Mus musculus Gmppa – Mannose-1-phosphate guanylyltransferase regulatory subunit alpha

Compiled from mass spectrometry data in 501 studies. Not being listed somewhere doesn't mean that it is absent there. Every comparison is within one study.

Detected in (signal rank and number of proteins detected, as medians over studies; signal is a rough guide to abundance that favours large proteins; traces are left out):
cancer-associated fibroblasts [rank 200 of 5500 (1 study)]
proximal colon [rank 700 of 5900 (1 study)]
distal colon [rank 720 of 6000 (1 study)]
pancreas [rank 660 of 4800 (4 studies, 540 to 710)]
pancreatic islets [rank 750 of 5700 (6 studies, 350 to 1000)]
Paneth cells (Mus musculus with Salmonella enterica) [rank 700 of 4600 (1 study)]
Paneth cells [rank 720 of 4600 (1 study)]
ileum [rank 890 of 6100 (1 study)]
thoracic aorta [rank 1300 of 7900 (1 study)]
MIN6 cells [rank 1200 of 5600 (2 studies, 730 to 1700)]
lacrimal gland [rank 640 of 1500 (1 study)]
spinal cord macrophages [rank 1600 of 8400 (1 study)]
activated splenocytes [rank 1200 of 5000 (1 study)]
jejunum [rank 1300 of 5400 (3 studies, 1000 to 1600)]
submandibular gland [rank 1100 of 3900 (1 study)]
calvarial osteoblasts [rank 1300 of 4800 (1 study)]
IMG microglial cells [rank 1600 of 7700 (2 studies, 850 to 2400)]
AML cells [rank 1400 of 5600 (1 study)]
nucleus pulposus [rank 1300 of 4300 (1 study)]
tenocytes [rank 1500 of 6200 (1 study)]
intestinal epithelial cells [rank 1700 of 7300 (1 study)]
fibroblasts [rank 1800 of 7900 (1 study)]
large intestine [rank 1700 of 7300 (1 study)]
cultured microglia [rank 1700 of 7000 (1 study)]
intestine [rank 1600 of 6000 (4 studies, 520 to 3000)]
activated B cells [rank 1800 of 7800 (2 studies, 1700 to 1900)]
preosteoclasts [rank 1600 of 5600 (1 study)]
peritoneal macrophages [rank 1800 of 6800 (1 study)]
sublingual gland [rank 1400 of 3900 (1 study)]
prostate [rank 1300 of 3100 (2 studies)]
stomach [rank 2000 of 7700 (3 studies, 2000 to 2200)]
T cells [rank 1800 of 6100 (3 studies, 1700 to 4000)]
small intestine epithelium [rank 1600 of 4200 (2 studies, 1500 to 1600)]
Th2 cells [rank 2000 of 7200 (2 studies, 2000 to 2100)]
lung fibroblasts [rank 2000 of 7100 (1 study)]
natural killer cells [rank 1600 of 4600 (2 studies, 1600 to 1700)]
small intestine [rank 1900 of 6000 (2 studies, 1600 to 2200)]
bone marrow-derived macrophages [rank 1900 of 6100 (9 studies, middle half 1800 to 2700)]
sperm [rank 1700 of 4600 (2 studies, 1500 to 1800)]
MutuDC cells [rank 2000 of 6400 (1 study)]
hepatocytes [rank 2200 of 7600 (3 studies, 1600 to 3200)]
pericytes [rank 1800 of 5000 (1 study)]
sciatic nerve [rank 2100 of 6400 (5 studies, 1900 to 3000)]
podocytes [rank 2300 of 7400 (1 study)]
skin fibroblasts [rank 1900 of 5400 (1 study)]
reticulocytes [rank 1200 of 2000 (1 study)]
Hoxb8-derived macrophages [rank 1900 of 5100 (2 studies, 1300 to 2600)]
CD8+ T cells [rank 2200 of 6600 (13 studies, middle half 2100 to 2700)]
mini-oocytes [rank 2100 of 6000 (1 study)]
spleen [rank 2200 of 6300 (12 studies, middle half 2000 to 3000)]
C2C12 cells [rank 2100 of 6100 (2 studies)]
alveolar macrophages [rank 1700 of 4000 (1 study)]
colon [rank 1600 of 3400 (11 studies, middle half 1300 to 1800)]
naive CD8+ T cells [rank 1900 of 4700 (2 studies, 1700 to 2100)]
microglia [rank 2200 of 6300 (7 studies, 880 to 3400)]
intestinal organoids [rank 2000 of 5300 (2 studies, 1900 to 2100)]
spleen T cells [rank 1600 of 3300 (1 study)]
right atrium [rank 2100 of 5500 (2 studies, 1700 to 2400)]
lung [rank 2200 of 6300 (15 studies, middle half 2000 to 2600)]
cytotoxic T cells [rank 2300 of 6600 (5 studies, 1700 to 2300)]
cecum [rank 1800 of 4200 (1 study)]
B cells [rank 2300 of 6800 (2 studies)]
lens fiber cells [rank 1400 of 2300 (1 study)]
liver [rank 2100 of 5200 (72 studies, middle half 1700 to 2400)]
nucleus accumbens [rank 2100 of 5400 (1 study)]
pancreatic cancer organoids [rank 2100 of 5100 (1 study)]
marginal zone B cells [rank 2000 of 4900 (1 study)]
splenic marginal zone B cells [rank 2000 of 4900 (1 study)]
tibialis anterior muscle [rank 1300 of 2000 (1 study)]
embryonic fibroblasts [rank 2400 of 6400 (20 studies, middle half 1900 to 2800)]
paw skin [rank 2500 of 6900 (2 studies)]
visceral adipose tissue [rank 2800 of 8700 (1 study)]
left atrium [rank 2200 of 5300 (2 studies, 1900 to 2500)]
blood myeloid cells [rank 2400 of 6000 (1 study)]
epididymal white adipose tissue [rank 2300 of 5500 (4 studies, 790 to 3000)]
subcutaneous adipose tissue [rank 2900 of 8700 (1 study)]
neuroblastoma tumor [rank 2800 of 8200 (2 studies, 1800 to 3800)]
N9 microglia [rank 2500 of 6300 (1 study)]
CD4+ T cells [rank 2600 of 7100 (7 studies, 2000 to 3600)]
RAW264.7 cells (Mus musculus with Streptococcus suis) [rank 1700 of 2800 (1 study)]
splenic red pulp macrophages [rank 2500 of 6400 (1 study)]
bone marrow neutrophils [rank 2000 of 4000 (3 studies, 2000 to 2800)]
gonadal adipose tissue [rank 2500 of 6400 (1 study)]
Ba/F3 cells [rank 2300 of 5300 (2 studies, 2300 to 2400)]
glomeruli [rank 3100 of 9700 (1 study)]
spleen B cells [rank 2400 of 5900 (2 studies, 2100 to 2800)]
lung tumor [rank 2400 of 5500 (1 study)]
testis [rank 2600 of 6600 (6 studies, 580 to 4400)]
RAW264.7 cells [rank 2300 of 5300 (3 studies, 2100 to 2500)]
tendon [rank 1500 of 2300 (1 study)]
thymus [rank 2800 of 7900 (2 studies, 2600 to 3100)]
gonadal white adipocytes [rank 2800 of 7600 (1 study)]
γδT17 cells [rank 2500 of 6100 (1 study)]
mast cells [rank 2600 of 6600 (1 study)]
subcutaneous white adipose tissue [rank 2500 of 6100 (3 studies, 2400 to 3300)]
peripheral nerve [rank 1800 of 2900 (1 study)]
bone marrow [rank 2900 of 7600 (2 studies, 2500 to 3200)]
activated CD4+ T cells [rank 2200 of 4600 (2 studies, 1900 to 2600)]
bone marrow-derived dendritic cells [rank 1800 of 2900 (2 studies, 1700 to 1900)]
round spermatids [rank 2600 of 6100 (2 studies)]
B16 cells [rank 2500 of 5600 (1 study)]
leukemia stem cells [rank 2600 of 6100 (2 studies, 1500 to 3700)]
adipose tissue [rank 2700 of 6500 (1 study)]
cortical astrocytes [rank 2700 of 6500 (1 study)]
spinal cord stem cell cultures [rank 2900 of 7700 (1 study)]
AML12 cells [rank 2500 of 5800 (2 studies, 2400 to 2700)]
lymph node fibroblastic reticular cells [rank 1800 of 2800 (1 study)]
granulosa cells [rank 1900 of 3200 (1 study)]
colon epithelial cells [rank 2800 of 6800 (3 studies, 2300 to 4200)]
lineage-negative bone marrow cells [rank 2100 of 4000 (1 study)]
bone marrow-derived dendritic cells (Mus musculus with Murine coronavirus) [rank 1700 of 2600 (1 study)]
full-grown oocytes [rank 2200 of 4200 (1 study)]
kidney [rank 2600 of 5800 (19 studies, middle half 2400 to 3500)]
peritoneal mast cells [rank 2300 of 4700 (1 study)]
bone marrow inflammatory monocytes [rank 2800 of 6700 (1 study)]
aorta [rank 2300 of 4400 (3 studies, 310 to 2700)]
Th17 cells [rank 1900 of 3100 (1 study)]
aortic root [rank 1700 of 2400 (1 study)]
CGR8 cells [rank 2700 of 6000 (1 study)]
gastruloids [rank 2400 of 5000 (1 study)]
lung neutrophils [rank 2200 of 4000 (2 studies, 2000 to 2400)]
pancreatic ductal adenocarcinoma xenograft (Homo sapiens with Mus musculus) [rank 1800 of 2800 (1 study)]
alveolar type 2 cells [rank 2200 of 3700 (1 study)]
liver sinusoidal endothelial cells [rank 2800 of 6500 (1 study)]
heart left ventricle [rank 2500 of 5000 (1 study)]
immortalized macrophages [rank 2100 of 3400 (2 studies, 1100 to 3000)]
immortalized bone marrow-derived macrophages [rank 2500 of 5100 (3 studies, 2500 to 2700)]
naive CD4+ T cells [rank 2100 of 3500 (2 studies, 1900 to 2300)]
forepaw [rank 2100 of 3500 (1 study)]
saliva [rank 1900 of 2700 (1 study)]
cardiac outflow tract [rank 2800 of 6200 (1 study)]
corpus callosum [rank 2500 of 5100 (2 studies, 2500 to 2600)]
pancreatic epithelial cells [rank 2600 of 5400 (1 study)]
3T3-L1 adipocytes [rank 1900 of 3000 (1 study)]
astrocytes [rank 3000 of 6800 (2 studies, 2500 to 3500)]
colon (Mus musculus with Citrobacter rodentium) [rank 2500 of 4700 (1 study)]
spermatogonia [rank 2800 of 5900 (2 studies, 2500 to 3100)]
intestinal crypts [rank 2300 of 4100 (1 study)]
embryo head [rank 3100 of 7400 (1 study)]
bone marrow monocytes [rank 2300 of 4100 (1 study)]
peritoneal exudate cells [rank 2500 of 4700 (1 study)]
Hepa 1-6 cells [rank 2900 of 6100 (2 studies, 2200 to 3500)]
bEnd.3 cells [rank 2700 of 5300 (2 studies, 2400 to 3000)]
muscle [rank 2200 of 3500 (2 studies, 2100 to 2300)]
BMA3.1A7 cells [rank 2700 of 5500 (1 study)]
left ventricle [rank 2600 of 4900 (3 studies, 2500 to 3200)]
T-cell blasts [rank 2400 of 4100 (1 study)]
kidney glomerulus [rank 3500 of 8800 (1 study)]
blood progenitor cells [rank 3500 of 8300 (1 study)]
oocytes [rank 2300 of 3800 (4 studies, 1200 to 2800)]
spinal cord neural stem cells [rank 2800 of 5400 (1 study)]
J774A.1 cells [rank 3000 of 5900 (1 study)]
liver endothelial cells [rank 2500 of 4100 (1 study)]
glomerulus [rank 3000 of 6100 (3 studies, 2700 to 3200)]
cerebellum [rank 3100 of 6300 (6 studies, 1100 to 4200)]
reprogrammed hepatocytes [rank 2400 of 3800 (1 study)]
hippocampus [rank 2800 of 5300 (22 studies, middle half 2200 to 3400)]
embryonic stem cells [rank 2800 of 5000 (21 studies, middle half 2500 to 3100)]
brown adipose tissue [rank 2900 of 5600 (6 studies, 1900 to 3600)]
midbrain [rank 2800 of 5100 (1 study)]
blastocyst [rank 2800 of 5200 (2 studies, 1700 to 4000)]
induced regulatory T cells [rank 2400 of 3800 (1 study)]
frontal cortex [rank 2900 of 5400 (2 studies, 2800 to 2900)]
striatum [rank 3000 of 5700 (7 studies, 2400 to 4800)]
brainstem [rank 2800 of 5000 (2 studies, 2200 to 3300)]
hypothalamus [rank 3100 of 6200 (6 studies, 2100 to 4000)]
macrophages [rank 3000 of 5500 (2 studies, 2700 to 3200)]
BV-2 cells [rank 3100 of 6200 (3 studies, 2200 to 3300)]
prefrontal cortex [rank 3200 of 6400 (1 study)]
NIH-3T3 cells [rank 3100 of 5800 (4 studies, 2000 to 4700)]
ovary [rank 3300 of 6900 (2 studies, 3000 to 3700)]
MII oocytes [rank 2900 of 5200 (2 studies, 2600 to 3200)]
spermatocytes [rank 3400 of 7000 (1 study)]
C2C12 myotubes [rank 2500 of 3700 (2 studies, 2400 to 2500)]
cortical cultures (Mus musculus with Human alphaherpesvirus 1) [rank 2600 of 4100 (1 study)]
thalamus [rank 3800 of 8800 (1 study)]
skeletal muscle [rank 2600 of 4200 (6 studies, 1800 to 3400)]
LM3 cells [rank 3100 of 5800 (1 study)]
lymph node T cells [rank 3400 of 7000 (1 study)]
right ventricle [rank 2800 of 4900 (2 studies, 2600 to 3100)]
brain [rank 3100 of 6000 (28 studies, middle half 2400 to 3600)]
cerebral cortex [rank 3400 of 6800 (7 studies, 2500 to 4300)]
back skin [rank 2500 of 3600 (1 study)]
dentate gyrus [rank 2900 of 4700 (1 study)]
retina [rank 3000 of 5300 (6 studies, 2100 to 4300)]
forebrain [rank 3600 of 7600 (1 study)]
calvaria [rank 2800 of 4600 (1 study)]
pelvis [rank 3300 of 6100 (1 study)]
late 1-cell embryo [rank 3100 of 5200 (2 studies, 2800 to 3300)]
cortical cultures [rank 2800 of 4200 (1 study)]
heart [rank 3000 of 4900 (11 studies, middle half 2200 to 3300)]
cortical neurons [rank 3200 of 5800 (6 studies, 2300 to 5600)]
Hoxb8 progenitor cells [rank 3000 of 4800 (1 study)]
small cell lung cancer cells [rank 3300 of 5700 (1 study)]
late 2-cell embryo [rank 3100 of 5200 (2 studies, 3000 to 3200)]
brain endothelial cells [rank 3300 of 5800 (2 studies, 2900 to 3700)]
soleus muscle [rank 3000 of 4900 (4 studies, 2500 to 3300)]
preCFU-E bone marrow progenitors [rank 2900 of 4400 (1 study)]
mIMCD3 cells [rank 3200 of 5400 (1 study)]
forearm bone [rank 3500 of 6400 (1 study)]
preMegE bone marrow progenitors [rank 2900 of 4200 (1 study)]
MEF cells [rank 3200 of 5100 (1 study)]
cardiomyocytes [rank 3400 of 5800 (2 studies, 3100 to 3600)]
hippocampal neurons [rank 3800 of 7300 (2 studies, 2900 to 4700)]
dorsal root ganglion [rank 4200 of 8800 (2 studies, 4100 to 4300)]
muscle stem cells [rank 3500 of 5900 (2 studies, 2700 to 4200)]
ML-1 cells [rank 3800 of 7000 (1 study)]
kidney tubules [rank 3600 of 6100 (2 studies)]
NSC-34 cells [rank 3700 of 6300 (1 study)]
MH22a cells [rank 3700 of 6300 (1 study)]
hippocampal graft (Homo sapiens with Mus musculus) [rank 4100 of 7600 (1 study)]
head [rank 3600 of 5800 (1 study)]
embryo [rank 3500 of 5400 (2 studies, 3400 to 3500)]
primary neurons [rank 4500 of 9200 (1 study)]
hematopoietic progenitor cells [rank 3900 of 6600 (1 study)]
E0771 cells [rank 3700 of 6000 (1 study)]
pluripotent stem cells [rank 4100 of 7000 (1 study)]
B16-F10 cells [rank 4200 of 7400 (1 study)]
somites [rank 4300 of 7500 (1 study)]
anterior presomitic mesoderm [rank 4500 of 7500 (1 study)]
hepatoma cells [rank 4800 of 8600 (1 study)]
pancreatic cancer cells [rank 4500 of 7100 (1 study)]
colon epithelium (Mus musculus with Citrobacter rodentium) [rank 4200 of 6300 (1 study)]
diaphragm [rank 4200 of 6100 (1 study)]
posterior presomitic mesoderm [rank 4800 of 7400 (1 study)]

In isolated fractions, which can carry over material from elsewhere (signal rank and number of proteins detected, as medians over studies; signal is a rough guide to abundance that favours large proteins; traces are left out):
MIN6 cells, culture medium [rank 310 of 1100 (1 study)]
brain and spinal cord, myelin [rank 790 of 4400 (1 study)]
T-cell blasts, T-cell immunological synaptosomes [rank 840 of 3300 (1 study)]
bone marrow, cytoplasm [rank 1500 of 7300 (1 study)]
primary myoblasts, cytoplasm [rank 1100 of 3800 (1 study)]
liver, cytoplasm [rank 1700 of 6600 (1 study)]
C2C12 cells, cytoplasm [rank 1800 of 6900 (1 study)]
hippocampus, cytosol [rank 1900 of 7800 (1 study)]
cerebral cortex, cytosol [rank 2300 of 8200 (1 study)]

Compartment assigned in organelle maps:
cytoplasm [liver]

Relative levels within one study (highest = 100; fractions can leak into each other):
right atrium 100, left atrium 86, right ventricle 45, left ventricle 35
kidney 100, telencephalon 87, liver 72, heart 51, down to spleen 30
large intestine 100, stomach 85, liver 76, heart 64, down to kidney 41
paw skin 100, dorsal spinal cord 89, sciatic nerve 80, dorsal root ganglion 45
fractions of neural stem cells: cytosol 100, whole 56, nucleus 22
fractions of 4T1 cells: small extracellular vesicles 100, large extracellular vesicles 84, 2800 g pellet 58, blebbisomes 36, down to motile vesicles 23

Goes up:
trametinib plus nintedanib (3 days) vs untreated — secreted proteins in concentrated culture supernatant of mouse 9091 pancreatic cancer cells — 2.1× (n=3)
trametinib plus nintedanib (7 days) vs untreated — secreted proteins in concentrated culture supernatant of mouse 9091 pancreatic cancer cells — 2.1× (n=3)
mTOR inhibitor (5 days) vs normal E4.5 — single pre-implantation mouse embryos — 1.6× (n=4)
4 weeks vs 1 week of age — brain of C57BL/6J mice — 1.7× (n=9)
day 3 vs day 0 of reprogramming, CYLD-deficient — mouse embryonic fibroblasts and early iPSC colonies during reprogramming with Yamanaka factors — 1.5× (n=3)
Ctu1 knockout vs control, both with 50 nM rapamycin — mouse EPP2 pancreatic cancer cells with doxycycline-induced Cas9 — 1.6× (n=5)
Elp3 knockout vs control, both with 50 nM rapamycin — mouse EPP2 pancreatic cancer cells with doxycycline-induced Cas9 — 1.5× (n=5)
differentiated enterocyte-like state (Wnt inhibition with IWP-2) vs crypt-like state (Wnt stimulation with CHIR99021) — mini-gut organoids grown from mouse Lgr5+ intestinal stem cells in Matrigel — 2× (n=3)
differentiated (Wnt inhibition, IWP-2) vs crypt-like (Wnt stimulation, CHIR99021) — mini-gut organoids grown in Matrigel from mouse Lgr5+ intestinal stem cells — 2× (n=3)
4 weeks vs 1 week of age — liver of C57BL/6J mice — 1.6× (n=10)
Neisseria OMVs (50 µg/mL, 24 h) vs PBS — mouse macrophages in culture — 1.6× (n=3)
IgE, IL-4 and IL-33 vs untreated — cultured primary mouse mast cells — 1.5× (n=4)
8F mini-oocytes (day 21) vs in vivo fully grown oocytes — oocyte-like cells (mini-oocytes) induced in culture from mouse embryonic stem cells vs fully grown oocytes collected from ovaries of mice — 1.9× (n=3)
beta-cell Atg7 knockout vs littermate control — islets of Langerhans from young adult mice — 1.5× (n=3)
DMXAA (4 h) vs DMSO — serum-free conditioned medium of mouse RAW264.7 macrophage cells — 1.8× (n=3)
4 weeks vs 1 week of age — spleen of C57BL/6J mice — 1.6× (n=10)

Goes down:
CRM12 C. rodentium-attached cells (6 dpi) vs uninfected — EpCAM+ colonic epithelial cells sorted from distal colon of C57BL/6 mice — 1.3× (n=3)
CYLD-deficient vs wild-type, day 3 of reprogramming — mouse embryonic fibroblasts and early iPSC colonies during reprogramming with Yamanaka factors — 1.8× (n=3)
CYLD-deficient vs wild-type, day 4 of reprogramming — mouse embryonic fibroblasts and early iPSC colonies during reprogramming with Yamanaka factors — 2.6× (n=3)
Lonp1 siRNA knockdown (48 h) vs non-targeting siRNA — immortalized mouse embryonic fibroblasts — quantified only in control (n=3)
dTAG-V1 (24 h) vs DMSO — ZFP143-FKBP knock-in E14 mouse embryonic stem cells — 1.6× (n=4)
high-fat diet-induced obesity vs chow-fed control — inguinal white adipose tissue of adult male C57BL/6J mice — 1.6× (n=5)
long-acting glucagon analogue vs vehicle, wild type on high-fat diet — liver of mice — 1.7× (n=4)
day 21 vs day 7 of osteogenic differentiation — matrix vesicles isolated from extracellular matrix of MC3T3-E1 mouse osteoblast cultures — 3.2× (n=3)
osmotic stress (sucrose 450 mosm/L, 24 h) vs control medium, both mock transfected — mouse embryonic fibroblast (MEF) cells — 1.7× (n=5)
osmotic stress (sucrose 450 mosm/L, 24 h) vs control medium, both Bpgm knockdown — mouse embryonic fibroblast (MEF) cells — 1.6× (n=5)
Erk1 R84S vs wild-type Erk1, day 3 — NIH3T3 mouse fibroblast stable clones expressing human Erk1 — 1.6× (n=3)
zygotene vs leptotene spermatocytes — sorted male germ cells from mouse testis — 1.5× (n=3)
Mov10l1 conditional knockout vs littermate control — testes of adult mice — 13× (n=5)

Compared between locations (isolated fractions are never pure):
MoVes vs small EVs — extracellular vesicles from mouse 4T1 breast cancer cells — 3.8× lower (n=3)
MoVes vs large EVs — extracellular vesicles from mouse 4T1 breast cancer cells — 4.1× lower (n=3)
secretory progenitors and deep crypt secretory cells vs stem cells — Mus musculus — 2.6× higher (n=3)
cTECs vs mTECs — Mus musculus — 1.3× lower (n=3)
dorsal spinal cord vs dorsal root ganglia — Mus musculus — 2× higher (n=6)
kidney vs liver, ZT7 — Mus musculus nuclear extract — 1.8× lower (n=3)
left atrium vs left ventricle — heart tissue of mice — 2.4× higher (n=3)
liver vs kidney — Mus musculus — 1.4× lower (n=4)
nucleus vs whole cell input — mouse neural stem cells — 2.5× lower (n=4)
nucleus vs cytosol — mouse neural stem cells — 4.4× lower (n=4)
sorted mast cells vs total peritoneal exudate cells — Mus musculus — 1.5× higher (n=6)
right atrium vs right ventricle — heart tissue of mice — 2.2× higher (n=3)
TIS vs parental cell lysate — Mus musculus T-cell blasts — 3.2× higher (n=3)
TIS vs parental cell lysate — Mus musculus T-cell blasts — 5.4× higher (n=3)
CD8+ vs CD4+ T-cell blast lysate — Mus musculus T-cell blasts — 2.5× higher (n=3)
telencephalon vs cerebellum — Mus musculus — 2× higher (n=4)
thymus vs spleen — Mus musculus — quantified only in spleen (n=3)